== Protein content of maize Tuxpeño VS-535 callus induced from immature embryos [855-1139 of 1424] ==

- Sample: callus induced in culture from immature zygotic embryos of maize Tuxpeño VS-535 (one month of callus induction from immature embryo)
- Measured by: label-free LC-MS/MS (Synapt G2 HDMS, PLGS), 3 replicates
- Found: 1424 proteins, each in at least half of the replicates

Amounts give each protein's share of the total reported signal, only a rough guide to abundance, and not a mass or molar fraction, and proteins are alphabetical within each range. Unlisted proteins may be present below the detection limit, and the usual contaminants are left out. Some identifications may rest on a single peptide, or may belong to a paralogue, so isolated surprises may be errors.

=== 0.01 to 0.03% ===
id	name
A0A1X7YHE3	AAA domain-containing protein
A0A1X7YI07	Pept_C1 domain-containing protein
ADF3	Actin-depolymerizing factor 3
ADF3_2	Actin-depolymerizing factor 3
AFRR_0	Monodehydroascorbate reductase
AKR4C10_1	Aldo-keto reductase family 4 member C10
At1g01540_3	Putative serine/threonine-protein kinase
At3g47520_1	Malate dehydrogenase
AT9_0	Acyl transferase 9
ATPB_0	ATP synthase subunit beta_ mitochondrial
atpB_1	ATP synthase subunit beta_ chloroplastic
B4FAV1	Germin-like protein
B4FG03	Alanine aminotransferase 2 mitochondrial
B4FJ48	40S ribosomal protein S14
B4FK52	Profilin
B4FQL4	6PGD domain-containing protein
B4FR06	Gln-synt_C domain-containing protein
B4FT28	Glutamine synthetase
B4FT47	14_3_3 domain-containing protein
B4FV65	UspA domain-containing protein
B4FWQ7	AB hydrolase-1 domain-containing protein
B4FZM3	AAA domain-containing protein
B4G0I7	Peptidase A1 domain-containing protein
B4G0U4	pyruvate decarboxylase
B4G1F3	Tubulin beta chain
B6SH83	RuBisCO large subunit-binding protein subunit beta
B6SI83	40S ribosomal protein S5
B6SQX0	ADH_N_2 domain-containing protein
B6SYV9	Histone H4
B6SZB9	14-3-3-like protein
B6T0G9	Histone H4
B6T0P4	Histone H4
B6T0W1	Histone H2B
B6T275	Histone H4
B6T291	Actin-depolymerizing factor 3
B6T2G0	Histone H4
B6T505	Tubulin beta chain
B6T5U3	Histone H4
B6T669	Cysteine protease 1
B6T7L9	14-3-3-like protein
B6T9T0	O-methyltransferase ZRP4
B6TD17	Epoxide hydrolase 2
B6TDI1	14-3-3-like protein
B6TE43	Glutamine synthetase
B6TE77	1-aminocyclopropane-1-carboxylate oxidase 1
B6TF69	Ketol-acid reductoisomerase
B6TFY8	Histone H4
B6TGA3	Histone H4
B6THN2	RuBisCO large subunit-binding protein subunit beta
B6TIC4	40S ribosomal protein SA
B6TIH3	Histone H4
B6TJ78	3-N-debenzoyl-2-deoxytaxol N-benzoyltransferase
B6TL22	Protein P21
B6TLR1	Vignain
B6TQI2	Glutathione S-transferase
B6TR92	Glutathione peroxidase
B6TRN5	Aldose reductase
B6TS73	60S ribosomal protein L9
B6TSQ9	Aspartic proteinase oryzasin-1
B6TX10	6-phosphogluconate dehydrogenase_ decarboxylating
B6U474	Minor allergen Alt a 7
B6U4A3	Heat shock 70 kDa protein
B6U7Y2	Glutathione peroxidase
B6UDN1	Fructose-bisphosphate aldolase
B6UE15	Soluble inorganic pyrophosphatase
B6UGL6	40S ribosomal protein S5
B6UH09	40S ribosomal protein S14
B6UHC8	40S ribosomal protein S14
B7ZZ39	Glutamate dehydrogenase
BIO2_0	Biotin synthase
BSP_1	Basic secretory protease
BX7	TRIBOA-glucoside O-methyltransferase BX7
C0P597	Tubulin beta chain
C0P6E1	Uncharacterized protein
C0P778	Tubulin beta chain
C0P9G9	CSD_1 domain-containing protein
C0P9K2	Heat shock 70 kDa protein, mitochondrial
C0P9T7	Cupin_1 domain-containing protein
C0PB04	Ribosomal_S7 domain-containing protein
C0PC62	Ketol-acid reductoisomerase, chloroplastic
C0PDB9	Tubulin beta chain
C0PLF0	Protein disulfide-isomerase
CDC48E_2	Cell division control protein 48 E
CDC48_2	Cell division cycle protein 48
CEP1	KDEL-tailed cysteine endopeptidase CEP1
CPN60B1	Chaperonin 60 subunit beta 1_ chloroplastic
EF2	Elongation factor 2
ENO1_7	Enolase 1
Ephx2_1	Bifunctional epoxide hydrolase 2
F8UV61	Cell division cycle protein 48
FOR1_1	Polygalacturonase inhibitor 1
FQR1_0	NAD(P)H dehydrogenase (Quinone) FQR1
FRK1	Fructokinase-1
FRK1_1	Fructokinase-1
G6PGH2	6-phosphogluconate dehydrogenase_ decarboxylating
GDH1	Glutamate dehydrogenase
GF14C_4	14-3-3-like protein GF14-C
GF14D_0	14-3-3-like protein GF14-D
GF14D_2	14-3-3-like protein GF14-D
GF14D_4	14-3-3-like protein GF14-D
GLN2	Glutamine synthetase, chloroplastic
GP	Glutathione peroxidase
GST5	Glutathione transferase
GSTU1_1	Putative glutathione S-transferase GSTU1
GSTU6_15	Putative glutathione S-transferase GSTU6
H2B1_3	Histone H2B
H2B2_1	Histone H2B
H2B3	Histone H2B
H4	Histone H4.3
H4_13	Histone H4
HSP70-10_1	Heat shock protein 10_ mitochondrial
hsp70-4	Heat shock protein 70 kDa
hsp70-5	Heat shock protein 70 kDa
HSP7M_3	Heat shock protein_ mitochondrial
HSP82	Heat shock protein 82
IPP	Soluble inorganic pyrophosphatase
IPP_0	Soluble inorganic pyrophosphatase
LOC100037812	Aldose reductase
LOC100191154	Proteasome subunit alpha type
LOC100191408	Heat shock 70 kDa protein, mitochondrial
LOC100191638	Late embryogenesis abundant protein group 2
LOC100193240	40S ribosomal protein S5-2
LOC100193663	Malate dehydrogenase
LOC100193695	Ketol-acid reductoisomerase
LOC100196928	Heat shock protein 90 kDa
LOC100216896	40S ribosomal protein S14
LOC100217011	Peroxidase
LOC100273297	Glutathione peroxidase
LOC100273658	Tubulin beta chain
LOC100274242	Histone H2B
LOC100278319	Cell division control protein 48 homolog D
LOC100280390	Glutathione S-transferase family protein
LOC100282399	Aspartic proteinase A1
LOC100283536	HXXXD-type acyl-transferase family protein
LOC100283791	Fiber protein Fb19
LOC100283929	Jasmonate-induced protein
LOC100283989	Stem-specific protein TSJT1
LOC100284080	Aldolase-type TIM barrel family protein
LOC100284269	Dihydrolipoyllysine-residue succinyltransferase component of 2-oxoglutarate dehydrogenase complex
LOC100285374	Heat shock 70 kDa protein
LOC100285497	UDP-glucose 6-dehydrogenase
LOC100381303	Tubulin alpha chain
LOC100381466	Putative elongation factor 1-gamma 2
LOC100382120	Monodehydroascorbate reductase 1 peroxisomal
LOC100382290	Tubulin beta chain
LOC100382295	UTP--glucose-1-phosphate uridylyltransferase
LOC100383576	Tubulin beta chain
LOC100501614	Histone H2B
LOC100502020	Fructose-bisphosphate aldolase
LOC100857032	Cold shock protein 2
LOC103650330	Beta-glucosidase 17
LOC103652717	Heat shock 70 kDa protein 3
LOC541834	Glutathione S-transferase
LOC542185	Chaperonin 60 subunit beta 2 chloroplastic
LOC542217	Alpha-mannosidase
LOC542220	Glutamate dehydrogenase
LOC542285	14-3-3-like protein
MDAR5	Monodehydroascorbate reductase 5_ mitochondrial
mir3	Cysteine proteinase Mir3
MPP_3	Mitochondrial-processing peptidase subunit alpha
NDPK1	Nucleoside diphosphate kinase
O81249	Globulin-1
Os02g0220500_0	Elongation factor 1-gamma 2
Os04g0650000_6	Oryzain alpha chain
Os05g0567100_5	Aspartic proteinase oryzasin-1
Os05g0573700_2	Ketol-acid reductoisomerase_ chloroplastic
P13867	Alpha-amylase/trypsin inhibitor
P30755	Histone H2B.1
P54348	Histone H2B.5
PAA1_2	Proteasome subunit alpha type
PDIL1-2	Protein disulfide-isomerase
PDI_3	Protein disulfide-isomerase
PEPC_0	Phosphoenolpyruvate carboxylase 1
PEPC_1	Phosphoenolpyruvate carboxylase 1
PFK3_4	ATP-dependent 6-phosphofructokinase 3
PMGI_0	2_3-bisphosphoglycerate-independent phosphoglycerate mutase
Ppc1C	Phosphoenolpyruvate carboxylase
PRO4	Profilin-4
PRO5	Profilin-5
Q0GQW9	Allene oxide synthase
Q43261	Histone H2B.3
Q5XPI0	Putative 14-3-3 protein
Q8W530	S-adenosyl-L-homocysteine hydrolase
Q9FQC0	Glutathione S-transferase GST 19
Q9LKY5	Tubulin alpha chain
Q9S9H1	FUSICOCCIN receptor 30 kDa protein
Q9SBJ2	6-phosphogluconate dehydrogenase isoenzyme A
Q9SLY9	Cysteine protease component of protease-inhibitor complex
Q9ZTT0	6-phosphogluconate dehydrogenase isoenzyme B
RIXI_0	Xylanase inhibitor protein 1
RPL9_1	60S ribosomal protein L9
RPS5B	40S ribosomal protein S5-2
RUBB_1	RuBisCO large subunit-binding protein subunit beta_ chloroplastic
SHM4_0	Serine hydroxymethyltransferase
SPBC29A10.10c_3	Histone H4
tal_1	Transaldolase
tif4A2	Translation initiation factor 4A2
TSJT1_2	Stem-specific protein TSJT1
TUBA1	Tubulin alpha-1 chain
TUBA3	Tubulin alpha-3 chain
TUBA6	Tubulin alpha-6 chain
TUBB1	Tubulin beta-1 chain
TUBB3	Tubulin beta-3 chain
TUBB4	Tubulin beta-4 chain
TUBB6	Tubulin beta-6 chain
UGD2	UDP-glucose 6-dehydrogenase
yqjG_0	Glutathionyl-hydroquinone reductase YqjG
ZEAMMB73_Zm00001d002065	Insect resistance3
ZEAMMB73_Zm00001d002889	Soluble inorganic pyrophosphatase
ZEAMMB73_Zm00001d003923	Dihydrolipoyllysine-residue succinyltransferase component of 2-oxoglutarate dehydrogenase complex
ZEAMMB73_Zm00001d005347	Monodehydroascorbate reductase homolog1
ZEAMMB73_Zm00001d006403	ATP synthase subunit beta
ZEAMMB73_Zm00001d007301	Protein disulfide-isomerase
ZEAMMB73_Zm00001d007383	Alpha-mannosidase
ZEAMMB73_Zm00001d007446	14-3-3-like protein
ZEAMMB73_Zm00001d008387	40S ribosomal protein S5
ZEAMMB73_Zm00001d008491	Fructose-bisphosphate aldolase
ZEAMMB73_Zm00001d009594	Aspartic proteinase A1
ZEAMMB73_Zm00001d009990	Superoxide dismutase
ZEAMMB73_Zm00001d012407	Triose phosphate isomerase5
ZEAMMB73_Zm00001d012556	Tubulin beta chain
ZEAMMB73_Zm00001d012607	NAD(P)H dehydrogenase (Quinone) FQR1
ZEAMMB73_Zm00001d013367	Tubulin alpha chain
ZEAMMB73_Zm00001d013612	Tubulin beta chain
ZEAMMB73_Zm00001d013842	Heat shock 70 kDa protein
ZEAMMB73_Zm00001d014124	Cell division cycle protein 48
ZEAMMB73_Zm00001d015427	V-type proton ATPase catalytic subunit A
ZEAMMB73_Zm00001d016358	Putative elongation factor 1-gamma 2
ZEAMMB73_Zm00001d017434	14-3-3-like protein GF14 nu
ZEAMMB73_Zm00001d018487	3-ketoacyl-CoA thiolase 2 peroxisomal
ZEAMMB73_Zm00001d018856	14-3-3-like protein GF14 nu
ZEAMMB73_Zm00001d021789	SH3 domain-containing protein
ZEAMMB73_Zm00001d021885	Triose phosphate isomerase1
ZEAMMB73_Zm00001d021901	Stress-induced protein1
ZEAMMB73_Zm00001d024014	Zinc finger (C3HC4-type RING finger) family protein
ZEAMMB73_Zm00001d026458	Cysteine protease 1
ZEAMMB73_Zm00001d027896	Proteasome subunit alpha type
ZEAMMB73_Zm00001d027919	40S ribosomal protein SA
ZEAMMB73_Zm00001d031688	Putative 14-3-3 protein
ZEAMMB73_Zm00001d031971	Vignain
ZEAMMB73_Zm00001d032742	Aspartic proteinase A1
ZEAMMB73_Zm00001d032859	Cell division control protein 48 homolog D
ZEAMMB73_Zm00001d033357	14-3-3-like protein GF14 nu
ZEAMMB73_Zm00001d034420	Glutamate dehydrogenase
ZEAMMB73_Zm00001d034644	Actin depolymerizing factor3
ZEAMMB73_Zm00001d034807	Late embryogenesis abundant protein group 2
ZEAMMB73_Zm00001d035621	Aspartic proteinase A1
ZEAMMB73_Zm00001d035901	60S ribosomal protein L9
ZEAMMB73_Zm00001d035937	Chaperonin 60 subunit beta 2 chloroplastic
ZEAMMB73_Zm00001d036401	Endoplasmin-like protein
ZEAMMB73_Zm00001d036951	Glutathione transferase19
ZEAMMB73_Zm00001d037152	Enolase_N domain-containing protein
ZEAMMB73_Zm00001d037859	Superoxide dismutase
ZEAMMB73_Zm00001d039042	14-3-3-like protein GF14 nu
ZEAMMB73_Zm00001d039043	Aspartic proteinase A1
ZEAMMB73_Zm00001d039504	Pept_C1 domain-containing protein
ZEAMMB73_Zm00001d041657	OSJNBa0024J22.14-like protein
ZEAMMB73_Zm00001d042536	Fructokinase1
ZEAMMB73_Zm00001d045004	LL-diaminopimelate aminotransferase chloroplastic
ZEAMMB73_Zm00001d045544	Chaperonin 60 subunit beta 2 chloroplastic
ZEAMMB73_Zm00001d046352	Elongation factor 1-gamma 3
ZEAMMB73_Zm00001d046583	40S ribosomal protein S14
ZEAMMB73_Zm00001d047930	Pept_C1 domain-containing protein
ZEAMMB73_Zm00001d048253	40S ribosomal protein Sa-1
ZEAMMB73_Zm00001d048256	40S ribosomal protein Sa-1
ZEAMMB73_Zm00001d048346	Acidic ribosomal protein P40
ZEAMMB73_Zm00001d048409	Cell division control protein 48 homolog D
ZEAMMB73_Zm00001d048491	Histone H2B
ZEAMMB73_Zm00001d049179	O-methyltransferase ZRP4
ZEAMMB73_Zm00001d049187	6-phosphogluconate dehydrogenase_ decarboxylating
ZEAMMB73_Zm00001d051392	Glutathione peroxidase
ZEAMMB73_Zm00001d053308	Uncharacterized protein
ZEAMMB73_Zm00001d053453	Phosphoenolpyruvate carboxylase isoform 1
ZEAMMB73_Zm00001d054089	Putative TCP-1/cpn60 chaperonin family protein isoform 1
Zm00014a_001578	RuBisCO large subunit-binding protein subunit beta_ chloroplastic
Zm00014a_012937	Stem-specific protein TSJT1
Zm00014a_014384	Fructose-bisphosphate aldolase
Zm00014a_019400	Putative phospholipid hydroperoxide glutathione peroxidase 6_ mitochondrial
Zm00014a_022094	4-hydroxy-7-methoxy-3-oxo-3,4-dihydro-2H-1,4-benzoxazin-2-yl glucosidebeta-D-glucosidase
Zm00014a_024219	NAD(P)H dehydrogenase (Quinone) FQR1
Zm00014a_025137	Aspartic proteinase oryzasin-1
Zm00014a_030223	Jasmonate-induced protein
Zm00014a_032332	4-hydroxy-7-methoxy-3-oxo-3,4-dihydro-2H-1,4-benzoxazin-2-yl glucosidebeta-D-glucosidase
Zm00014a_032566	HATPase_c domain-containing protein
Zm00014a_043292	Lipoyl-binding domain-containing protein